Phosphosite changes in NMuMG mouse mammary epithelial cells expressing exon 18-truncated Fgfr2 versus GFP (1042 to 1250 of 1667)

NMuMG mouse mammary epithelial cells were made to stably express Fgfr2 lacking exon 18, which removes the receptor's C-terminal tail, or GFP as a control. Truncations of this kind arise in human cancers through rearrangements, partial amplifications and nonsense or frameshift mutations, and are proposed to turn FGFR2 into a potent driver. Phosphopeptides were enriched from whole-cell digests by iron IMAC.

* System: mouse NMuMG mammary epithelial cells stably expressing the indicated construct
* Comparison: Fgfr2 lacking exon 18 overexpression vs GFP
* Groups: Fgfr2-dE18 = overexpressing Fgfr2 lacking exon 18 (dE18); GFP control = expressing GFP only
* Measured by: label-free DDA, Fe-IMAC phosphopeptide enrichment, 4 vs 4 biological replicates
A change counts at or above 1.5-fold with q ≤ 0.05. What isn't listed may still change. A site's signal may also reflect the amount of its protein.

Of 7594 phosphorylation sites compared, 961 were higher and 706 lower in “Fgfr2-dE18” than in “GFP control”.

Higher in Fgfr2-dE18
* Otud7b T730 – OTU domain-containing protein 7B [B2RUR8]; 2x, 4/4 agree, q=0.004
* Slc12a4 S47 – Solute carrier family 12 member 4 [Q9JIS8]; 2x, 2/2 agree, q=0.05
* Arap1 S210 – Arf-GAP with Rho-GAP domain, ANK repeat and PH domain-containing protein 1 [Q4LDD4]; 2x, 4/4 agree, q=0.02
* Iws1 S667 – Protein IWS1 homolog [Q8C1D8]; 2x, 4/4 agree, q=0.003
* Rgs3 S712 – Regulator of G-protein signaling 3 [Q9DC04]; 2x, 4/4 agree, q=0.002
* Mical3 S1769 – [F-actin]-monooxygenase MICAL3 [Q8CJ19]; 2x, 3/3 agree, q=0.04
* Micall2 S768 – MICAL-like protein 2 [Q3TN34]; 2x, 4/4 agree, q=0.005
* Flna S1084 – Filamin-A [Q8BTM8]; 2x, 4/4 agree, q=0.001
* Marf1 S65 – Meiosis regulator and mRNA stability factor 1 [Q8BJ34]; 2x, 4/4 agree, q=0.002
* Phldb1 S1022 – Pleckstrin homology-like domain family B member 1 [Q6PDH0]; 2x, 2/2 agree, q=0.03
* Piezo1 S1646 – Piezo-type mechanosensitive ion channel component 1 [E2JF22]; 2x, 4/4 agree, q=0.005
* Slc20a2 S385 – Sodium-dependent phosphate transporter 2 [Q80UP8]; 2x, 4/4 agree, q=0.001
* Rtkn S544 – Rhotekin [Q8C6B2]; 2x, 3/3 agree, q=0.005
* Specc1 S847 – Cytospin-B [Q5SXY1]; 2x, 4/4 agree, q=0.0006
* Git1 S580 – ARF GTPase-activating protein GIT1 [Q68FF6]; 2x, 4/4 agree, q=0.003
* Araf S255 – Serine/threonine-protein kinase A-Raf [P04627]; 2x, 4/4 agree, q=0.002
* Stk3 S391 – Serine/threonine-protein kinase 3 [Q9JI10]; 2x, 4/4 agree, q=0.0005
* Acly S455 – ATP-citrate synthase [Q91V92]; 2x, 4/4 agree, q=0.02
* Rab11fip5 S188 – Rab11 family-interacting protein 5 [Q8R361]; 2x, 4/4 agree, q=0.0005
* Rem2 S27 – GTP-binding protein REM 2 [Q8VEL9]; 2x, 2/2 agree, q=0.03
* Cep170 S872 – Centrosomal protein of 170 kDa [Q6A065]; 2x, 4/4 agree, q=0.02
* Atxn2l S389 – Ataxin-2-like protein [Q7TQH0]; 2x, 4/4 agree, q=0.01
* Hdac6 S21 – Protein deacetylase HDAC6 [Q9Z2V5]; 2x, 4/4 agree, q=0.01
* Ago2 S388 – Protein argonaute-2 [Q8CJG0]; 2x, 4/4 agree, q=0.004
* Lrp1 S4521 – Prolow-density lipoprotein receptor-related protein 1 [Q91ZX7]; 2x, 4/4 agree, q=0.005
* Pdap1 S178 – 28 kDa heat- and acid-stable phosphoprotein [Q3UHX2]; 2x, 2/2 agree, q=0.01
* Myof S174 – Myoferlin [Q69ZN7]; 2x, 4/4 agree, q=0.001
* Ampd2 S113 – AMP deaminase 2 [Q9DBT5]; 2x, 4/4 agree, q=0.01
* Map1b S1204 – Microtubule-associated protein 1B [P14873]; 2x, 4/4 agree, q=0.02
* Poldip3 S127 – Polymerase delta-interacting protein 3 [Q8BG81]; 2x, 4/4 agree, q=0.001
* Sema4b S816 – Semaphorin-4B [Q62179]; 2x, 4/4 agree, q=0.001
* Rpl13 S106 – Large ribosomal subunit protein eL13 [P47963]; 2x, 4/4 agree, q=0.001
* Wdr81 S1570 – WD repeat-containing protein 81 [Q5ND34]; 2x, 4/4 agree, q=0.001
* Nav1 S762 – Neuron navigator 1 [Q8CH77]; 2x, 4/4 agree, q=0.0003
* Bltp3b S1111 – Bridge-like lipid transfer protein family member 3B [A2RSJ4]; 2x, 4/4 agree, q=0.004
* Sik3 S779 – Serine/threonine-protein kinase SIK3 [Q6P4S6]; 2x, 4/4 agree, q=0.0004
* Ptpn12 S748 – Tyrosine-protein phosphatase non-receptor type 12 [P35831]; 2x, 4/4 agree, q=0.007
* Ssr3 S105 – Translocon-associated protein subunit gamma [Q9DCF9]; 2x, 4/4 agree, q=0.003
* Cap1 S307 – Adenylyl cyclase-associated protein 1 [P40124]; 2x, 4/4 agree, q=0.007
* Map1b S1317 – Microtubule-associated protein 1B [P14873]; 2x, 3/3 agree, q=0.001
* Bicd2 S331 – Protein bicaudal D homolog 2 [Q921C5]; 2x, 4/4 agree, q=0.02
* Sh3pxd2a S812 – SH3 and PX domain-containing protein 2A [O89032]; 2x, 4/4 agree, q=0.003
* Pcbp2 S268 – Poly(rC)-binding protein 2 [Q61990]; 2x, 4/4 agree, q=0.0006
* Rtn4 S953 – Reticulon-4 [Q99P72]; 2x, 3/3 agree, q=0.01
* Map1b S1251 – Microtubule-associated protein 1B [P14873]; 2x, 4/4 agree, q=0.003
* Larp4b T629 – La-related protein 4B [Q6A0A2]; 2x, 4/4 agree, q=0.03
* Hnrnpa1 S312 – Heterogeneous nuclear ribonucleoprotein A1 [P49312]; 2x, 4/4 agree, q=0.002
* Kif3b S681 – Kinesin-like protein KIF3B [Q61771]; 2x, 2/2 agree, q=0.01
* Ldlrap1 S198 – Low density lipoprotein receptor adapter protein 1 [Q8C142]; 2x, 4/4 agree, q=0.001
* Syn1 S551 – Synapsin-1 [O88935]; 2x, 4/4 agree, q=0.02
* Rtn4 S165 – Reticulon-4 [Q99P72]; 2x, 4/4 agree, q=0.002
* Larp4b S416 – La-related protein 4B [Q6A0A2]; 2x, 3/3 agree, q=0.01
* Pard3 S1172 – Partitioning defective 3 homolog [Q99NH2]; 2x, 4/4 agree, q=0.005
* Ndrg2 T330 and/or S332 – Protein NDRG2 [Q9QYG0]; 2x, 4/4 agree, q=0.006
* Add1 S12 – Alpha-adducin [Q9QYC0]; 1.9x, 4/4 agree, q=0.0004
* Nfat5 S560 – Nuclear factor of activated T-cells 5 [Q9WV30]; 1.9x, 4/4 agree, q=0.0009
* Map2 S1783 – Microtubule-associated protein 2 [P20357]; 1.9x, 4/4 agree, q=0.008
* Crtc1 T423 and/or S429 – CREB-regulated transcription coactivator 1 [Q68ED7]; 1.9x, 4/4 agree, q=0.02
* Ark2n S145 – Protein ARK2N [Q8BH50]; 1.9x, 4/4 agree, q=0.005
* Polr1f S318 – DNA-directed RNA polymerase I subunit RPA43 [Q78WZ7]; 1.9x, 2/2 agree, q=0.03
* Abl2 S936 – Tyrosine-protein kinase ABL2 [Q4JIM5]; 1.9x, 4/4 agree, q=0.006
* Cep170 S355 – Centrosomal protein of 170 kDa [Q6A065]; 1.9x, 4/4 agree, q=0.01
* Map1b S1260 – Microtubule-associated protein 1B [P14873]; 1.9x, 4/4 agree, q=0.004
* Vim S438 – Vimentin [P20152]; 1.9x, 3/3 agree, q=0.007
* Akt1 S124 – RAC-alpha serine/threonine-protein kinase [P31750]; 1.9x, 4/4 agree, q=0.002
* Plekhg3 S433 – Pleckstrin homology domain-containing family G member 3 [Q4VAC9]; 1.9x, 4/4 agree, q=0.002
* Rps6ka3 S715 – Ribosomal protein S6 kinase alpha-3 [P18654]; 1.9x, 4/4 agree, q=0.001
* Krt8 S21 – Keratin, type II cytoskeletal 8 [P11679]; 1.9x, 3/3 agree, q=0.04
* Atg9b S783 – Autophagy-related protein 9B [Q6EBV9]; 1.9x, 4/4 agree, q=0.02
* Hmga1 S103 – High mobility group protein HMG-I/HMG-Y [P17095]; 1.9x, 4/4 agree, q=0.04
* Psd3 S1009 – PH and SEC7 domain-containing protein 3 [Q2PFD7]; 1.9x, 2/2 agree, q=0.04
* Arf1 S147 – ADP-ribosylation factor 1 [P84078]; 1.9x, 4/4 agree, q=0.004
* Pxn S83 – Paxillin [Q8VI36]; 1.9x, 4/4 agree, q=0.0006
* Zc3hav1 S490 – Zinc finger CCCH-type antiviral protein 1 [Q3UPF5]; 1.9x, 4/4 agree, q=0.02
* Mcoln1 T34 – Mucolipin-1 [Q99J21]; 1.9x, 3/3 agree, q=0.03
* Atxn2 S593 – Ataxin-2 [O70305]; 1.9x, 4/4 agree, q=0.002
* Fxr2 S455 – RNA-binding protein FXR2 [Q9WVR4]; 1.9x, 2/2 agree, q=0.03
* Krt18 Y14 – Keratin, type I cytoskeletal 18 [P05784]; 1.9x, 3/3 agree, q=0.03
* Pttg1ip Y171 – Pituitary tumor-transforming gene 1 protein-interacting protein [Q8R143]; 1.9x, 4/4 agree, q=0.001
* Niban2 S653 – Protein Niban 2 [Q8R1F1]; 1.9x, 4/4 agree, q=0.002
* Strn3 S229 – Striatin-3 [Q9ERG2]; 1.9x, 4/4 agree, q=0.006
* Pja1 S137 – E3 ubiquitin-protein ligase Praja-1 [O55176]; 1.9x, 4/4 agree, q=0.007
* Dbn1 S142 – Drebrin [Q9QXS6]; 1.9x, 4/4 agree, q=0.0004
* Hmga1 T53 – High mobility group protein HMG-I/HMG-Y [P17095]; 1.9x, 4/4 agree, q=0.002
* P33monox S183 – Putative monooxygenase p33MONOX [Q9DBN4]; 1.9x, 3/3 agree, q=0.03
* Parvb S8 – Beta-parvin [Q9ES46]; 1.9x, 4/4 agree, q=0.0006
* Atxn2 S653 – Ataxin-2 [O70305]; 1.9x, 4/4 agree, q=0.04
* Plekhg3 S1291 – Pleckstrin homology domain-containing family G member 3 [Q4VAC9]; 1.9x, 4/4 agree, q=0.006
* Skt S1796 – Sickle tail protein [A2AQ25]; 1.9x, 3/3 agree, q=0.01
* Macf1 S4458 – Microtubule-actin cross-linking factor 1, isoforms 1/2/3/4 [Q9QXZ0]; 1.9x, 4/4 agree, q=0.02
* Vim S214 – Vimentin [P20152]; 1.9x, 4/4 agree, q=0.003
* Arhgap22 S22 – Rho GTPase-activating protein 22 [Q8BL80]; 1.9x, 4/4 agree, q=0.005
* Stx4 S117 – Syntaxin-4 [P70452]; 1.9x, 4/4 agree, q=0.02
* Cep170 S829 – Centrosomal protein of 170 kDa [Q6A065]; 1.9x, 4/4 agree, q=0.001
* Map1b T1945 – Microtubule-associated protein 1B [P14873]; 1.9x, 4/4 agree, q=0.001
* Arhgef40 S959 – Rho guanine nucleotide exchange factor 40 [Q3UPH7]; 1.9x, 4/4 agree, q=0.0004
* Cep170 S358 – Centrosomal protein of 170 kDa [Q6A065]; 1.9x, 4/4 agree, q=0.002
* Syn1 S427 – Synapsin-1 [O88935]; 1.9x, 4/4 agree, q=0.03
* Rem2 S69 – GTP-binding protein REM 2 [Q8VEL9]; 1.9x, 4/4 agree, q=0.0003
* Map2 S1791 – Microtubule-associated protein 2 [P20357]; 1.9x, 4/4 agree, q=0.009
* Atrx S84 – Transcriptional regulator ATRX [Q61687]; 1.9x, 4/4 agree, q=0.04
* Axl Y860 – Tyrosine-protein kinase receptor UFO [Q00993]; 1.9x, 4/4 agree, q=0.01
* Slc38a1 S49 – Sodium-coupled neutral amino acid symporter 1 [Q8K2P7]; 1.9x, 4/4 agree, q=0.004
* Ptpn12 S734 – Tyrosine-protein phosphatase non-receptor type 12 [P35831]; 1.9x, 4/4 agree, q=0.0007

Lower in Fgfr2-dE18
* Tns3 Y601 – Tensin-3 [Q5SSZ5]; 1.7x, 2/2 agree, q=0.03
* Znf638 S128 – Zinc finger protein 638 [Q61464]; 1.7x, 2/2 agree, q=0.02
* Pkn2 S619 – Serine/threonine-protein kinase N2 [Q8BWW9]; 1.7x, 3/3 agree, q=0.04
* Cobll1 S300 – Cordon-bleu protein-like 1 [Q3UMF0]; 1.7x, 4/4 agree, q=0.0004
* Tns3 Y354 – Tensin-3 [Q5SSZ5]; 1.7x, 3/3 agree, q=0.03
* Parva S8 – Alpha-parvin [Q9EPC1]; 1.7x, 4/4 agree, q=0.001
* Als2cl S636 – ALS2 C-terminal-like protein [Q60I26]; 1.7x, 4/4 agree, q=0.004
* Map4k3 S329 – Mitogen-activated protein kinase kinase kinase kinase 3 [Q99JP0]; 1.7x, 4/4 agree, q=0.008
* Sptbn1 S2102 – Spectrin beta chain, non-erythrocytic 1 [Q62261]; 1.7x, 4/4 agree, q=0.009
* Ablim1 S789 – Actin-binding LIM protein 1 [Q8K4G5]; 1.7x, 4/4 agree, q=0.005
* Pds5b S1281 – Sister chromatid cohesion protein PDS5 homolog B [Q4VA53]; 1.7x, 4/4 agree, q=0.01
* Gfpt1 S259 – Glutamine--fructose-6-phosphate aminotransferase [isomerizing] 1 [P47856]; 1.7x, 4/4 agree, q=0.008
* Tmpo S660 – Lamina-associated polypeptide 2, isoforms alpha/zeta [Q61033]; 1.7x, 4/4 agree, q=0.002
* Cdkn1b S10 – Cyclin-dependent kinase inhibitor 1B [P46414]; 1.7x, 3/3 agree, q=0.002
* Arvcf S337 – Splicing regulator ARVCF [P98203]; 1.7x, 4/4 agree, q=0.01
* Actn1 S140 – Alpha-actinin-1 [Q7TPR4]; 1.7x, 4/4 agree, q=0.01
* Vcl S290 – Vinculin [Q64727]; 1.7x, 4/4 agree, q=0.003
* Eif3f S262 – Eukaryotic translation initiation factor 3 subunit F [Q9DCH4]; 1.7x, 4/4 agree, q=0.02
* Supt5h T1028 – Transcription elongation factor SPT5 [O55201]; 1.7x, 4/4 agree, q=0.005
* Ablim1 S411 – Actin-binding LIM protein 1 [Q8K4G5]; 1.7x, 4/4 agree, q=0.004
* Anln S66 – Anillin [Q8K298]; 1.7x, 4/4 agree, q=0.002
* Dpf2 T176 – Zinc finger protein ubi-d4 [Q61103]; 1.7x, 4/4 agree, q=0.009
* Nfia S310 – Nuclear factor 1 A-type [Q02780]; 1.7x, 4/4 agree, q=0.01
* Cobll1 T304 – Cordon-bleu protein-like 1 [Q3UMF0]; 1.7x, 4/4 agree, q=0.03
* Cgnl1 S415 – Cingulin-like protein 1 [Q6AW69]; 1.7x, 4/4 agree, q=0.01
* Cgnl1 S252 – Cingulin-like protein 1 [Q6AW69]; 1.7x, 3/3 agree, q=0.002
* Sorbs2 T1171 – Sorbin and SH3 domain-containing protein 2 [Q3UTJ2]; 1.7x, 4/4 agree, q=0.01
* Mcmbp S154 – Mini-chromosome maintenance complex-binding protein [Q8R3C0]; 1.7x, 4/4 agree, q=0.0009
* Cavin2 S218 – Caveolae-associated protein 2 [Q63918]; 1.7x, 4/4 agree, q=0.007
* Aak1 S635 – AP2-associated protein kinase 1 [Q3UHJ0]; 1.7x, 4/4 agree, q=0.02
* Afdn T1232 – Afadin [Q9QZQ1]; 1.7x, 4/4 agree, q=0.006
* Myo18a S74 – Unconventional myosin-XVIIIa [Q9JMH9]; 1.7x, 3/3 agree, q=0.02
* Sfr1 S115 – Swi5-dependent recombination DNA repair protein 1 homolog [Q8BP27]; 1.7x, 4/4 agree, q=0.009
* Arl6ip6 S80 – ADP-ribosylation factor-like protein 6-interacting protein 6 [Q8BH07]; 1.7x, 4/4 agree, q=0.005
* Erbin S849 – Erbin [Q80TH2]; 1.7x, 4/4 agree, q=0.008
* Magi3 S702 – Membrane-associated guanylate kinase, WW and PDZ domain-containing protein 3 [Q9EQJ9]; 1.7x, 4/4 agree, q=0.03
* Sorbs2 S358 – Sorbin and SH3 domain-containing protein 2 [Q3UTJ2]; 1.7x, 4/4 agree, q=0.006
* Tns3 S769 – Tensin-3 [Q5SSZ5]; 1.7x, 4/4 agree, q=0.004
* Hspa4 S76 – Heat shock 70 kDa protein 4 [Q61316]; 1.7x, 3/3 agree, q=0.01
* Acin1 S729 – Apoptotic chromatin condensation inducer in the nucleus [Q9JIX8]; 1.7x, 2/2 agree, q=0.05
* Dis3l2 S864 – DIS3-like exonuclease 2 [Q8CI75]; 1.7x, 3/3 agree, q=0.02
* Erbin S869 – Erbin [Q80TH2]; 1.7x, 4/4 agree, q=0.002
* Cavin1 S21 – Caveolae-associated protein 1 [O54724]; 1.7x, 4/4 agree, q=0.001
* Znf318 S79 and/or S81 – Zinc finger protein 318 [Q99PP2]; 1.7x, 3/3 agree, q=0.02
* Cobll1 S770 – Cordon-bleu protein-like 1 [Q3UMF0]; 1.7x, 4/4 agree, q=0.001
* Znf638 S1400 – Zinc finger protein 638 [Q61464]; 1.7x, 4/4 agree, q=0.02
* Erc1 S55 – ELKS/Rab6-interacting/CAST family member 1 [Q99MI1]; 1.7x, 4/4 agree, q=0.02
* Itgb4 S1454 – Integrin beta-4 [A2A863]; 1.7x, 4/4 agree, q=0.01
* Erbin S440 – Erbin [Q80TH2]; 1.7x, 4/4 agree, q=0.04
* Abcc5 S43 – ATP-binding cassette sub-family C member 5 [Q9R1X5]; 1.6x, 3/3 agree, q=0.03
* Cdk1 Y15 – Cyclin-dependent kinase 1 [P11440]; 1.6x, 4/4 agree, q=0.001
* Ranbp2 S2348 – E3 SUMO-protein ligase RanBP2 [Q9ERU9]; 1.6x, 4/4 agree, q=0.03
* Ppm1h S123 – Protein phosphatase 1H [Q3UYC0]; 1.6x, 4/4 agree, q=0.03
* Fra10ac1 S250 – Protein FRA10AC1 homolog [Q8BP78]; 1.6x, 4/4 agree, q=0.02
* Zhx3 S718 – Zinc fingers and homeoboxes protein 3 [Q8C0Q2]; 1.6x, 4/4 agree, q=0.004
* Helb S1015 – DNA helicase B [Q6NVF4]; 1.6x, 3/3 agree, q=0.03
* Gins4 S12 – DNA replication complex GINS protein SLD5 [Q99LZ3]; 1.6x, 4/4 agree, q=0.03
* Thrap3 S621 – Thyroid hormone receptor-associated protein 3 [Q569Z6]; 1.6x, 3/3 agree, q=0.01
* Llgl1 S662 – Lethal(2) giant larvae protein homolog 1 [Q80Y17]; 1.6x, 3/3 agree, q=0.02
* Bcar3 S378 – Breast cancer anti-estrogen resistance protein 3 homolog [Q9QZK2]; 1.6x, 4/4 agree, q=0.001
* Cobll1 S1215 – Cordon-bleu protein-like 1 [Q3UMF0]; 1.6x, 4/4 agree, q=0.001
* Kansl2 T17 – KAT8 regulatory NSL complex subunit 2 [Q8BQR4]; 1.6x, 4/4 agree, q=0.002
* Snx3 S72 – Sorting nexin-3 [O70492]; 1.6x, 4/4 agree, q=0.007
* Chordc1 T47 – Cysteine and histidine-rich domain-containing protein 1 [Q9D1P4]; 1.6x, 3/3 agree, q=0.006
* Hnrnpu S4 – Heterogeneous nuclear ribonucleoprotein U [Q8VEK3]; 1.6x, 4/4 agree, q=0.03
* Niban2 S695 – Protein Niban 2 [Q8R1F1]; 1.6x, 4/4 agree, q=0.007
* Ablim1 S760 – Actin-binding LIM protein 1 [Q8K4G5]; 1.6x, 4/4 agree, q=0.02
* Osbpl3 S250 – Oxysterol-binding protein-related protein 3 [Q9DBS9]; 1.6x, 4/4 agree, q=0.01
* Rbl1 S1036 – Retinoblastoma-like protein 1 [Q64701]; 1.6x, 3/3 agree, q=0.01
* Chmp2b S199 – Charged multivesicular body protein 2b [Q8BJF9]; 1.6x, 4/4 agree, q=0.0009
* Pfkfb2 S469 – 6-phosphofructo-2-kinase/fructose-2,6-bisphosphatase 2 [P70265]; 1.6x, 4/4 agree, q=0.01
* Coil S146 – Coilin [Q5SU73]; 1.6x, 4/4 agree, q=0.0006
* Dis3l2 S172 – DIS3-like exonuclease 2 [Q8CI75]; 1.6x, 2/2 agree, q=0.04
* Alkbh5 S385 – RNA demethylase ALKBH5 [Q3TSG4]; 1.6x, 4/4 agree, q=0.02
* Nhsl3 S340 – NHS-like protein 3 [A2A7S8]; 1.6x, 3/3 agree, q=0.01
* Sgpp1 S101 – Sphingosine-1-phosphate phosphatase 1 [Q9JI99]; 1.6x, 4/4 agree, q=0.006
* Mex3c T534 – RNA-binding E3 ubiquitin-protein ligase MEX3C [Q05A36]; 1.6x, 2/2 agree, q=0.03
* Mex3c S533 – RNA-binding E3 ubiquitin-protein ligase MEX3C [Q05A36]; 1.6x, 2/2 agree, q=0.03
* Mex3c S538 – RNA-binding E3 ubiquitin-protein ligase MEX3C [Q05A36]; 1.6x, 2/2 agree, q=0.03
* Lig1 S51 – DNA ligase 1 [P37913]; 1.6x, 3/3 agree, q=0.005
* Dsn1 S79 – Kinetochore-associated protein DSN1 homolog [Q9CYC5]; 1.6x, 4/4 agree, q=0.005
* Tnks1bp1 S887 – 182 kDa tankyrase-1-binding protein [P58871]; 1.6x, 4/4 agree, q=0.002
* Ankrd49 S48 – Ankyrin repeat domain-containing protein 49 [Q8VE42]; 1.6x, 2/2 agree, q=0.04
* Erbin S854 – Erbin [Q80TH2]; 1.6x, 4/4 agree, q=0.008
* Baz1b S1464 – Tyrosine-protein kinase BAZ1B [Q9Z277]; 1.6x, 4/4 agree, q=0.02
* Enah S740 – Protein enabled homolog [Q03173]; 1.6x, 4/4 agree, q=0.002
* Hirip3 T167 – HIRA-interacting protein 3 [Q8BLH7]; 1.6x, 4/4 agree, q=0.001
* Sptan1 S1031 – Spectrin alpha chain, non-erythrocytic 1 [P16546]; 1.6x, 3/3 agree, q=0.008
* Tpx2 S486 – Targeting protein for Xklp2 [A2APB8]; 1.6x, 4/4 agree, q=0.005
* Slbp S7 – Histone RNA hairpin-binding protein [P97440]; 1.6x, 4/4 agree, q=0.007
* Hjurp S567 – Holliday junction recognition protein [Q6PG16]; 1.6x, 4/4 agree, q=0.004
* Casp8ap2 S560 – CASP8-associated protein 2 [Q9WUF3]; 1.6x, 4/4 agree, q=0.009
* Numa1 S167 – Nuclear mitotic apparatus protein 1 [E9Q7G0]; 1.6x, 4/4 agree, q=0.01
* Zcchc8 S697 – Zinc finger CCHC domain-containing protein 8 [Q9CYA6]; 1.6x, 3/3 agree, q=0.02
* Pds5b S1381 – Sister chromatid cohesion protein PDS5 homolog B [Q4VA53]; 1.6x, 4/4 agree, q=0.03
* Stag1 S24 – Cohesin subunit SA-1 [Q9D3E6]; 1.6x, 4/4 agree, q=0.004
* Ranbp2 S788 – E3 SUMO-protein ligase RanBP2 [Q9ERU9]; 1.6x, 4/4 agree, q=0.008
* Sgta T305 – Small glutamine-rich tetratricopeptide repeat-containing protein alpha [Q8BJU0]; 1.6x, 4/4 agree, q=0.006
* Stk10 S416 – Serine/threonine-protein kinase 10 [O55098]; 1.6x, 4/4 agree, q=0.002
* Iws1 S666 – Protein IWS1 homolog [Q8C1D8]; 1.6x, 3/3 agree, q=0.01
* Dnmt1 S958 – DNA (cytosine-5)-methyltransferase 1 [P13864]; 1.6x, 4/4 agree, q=0.005
* Mex3c S530 – RNA-binding E3 ubiquitin-protein ligase MEX3C [Q05A36]; 1.6x, 2/2 agree, q=0.03
* Exosc2 S124 – Exosome complex component RRP4 [Q8VBV3]; 1.6x, 4/4 agree, q=0.008
* Lig1 T77 – DNA ligase 1 [P37913]; 1.6x, 4/4 agree, q=0.02
* Afdn S1318 – Afadin [Q9QZQ1]; 1.6x, 2/2 agree, q=0.04